Hordeum vulgare A0A287PRK3 – Uncharacterized protein

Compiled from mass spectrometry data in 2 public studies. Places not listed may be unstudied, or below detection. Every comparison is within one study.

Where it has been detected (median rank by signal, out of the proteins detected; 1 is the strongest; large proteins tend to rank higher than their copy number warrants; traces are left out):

* root: #480 of 1900 (1 study)
* shoot: #460 of 1800 (1 study)
* root tip: #2300 of 3900 (1 study)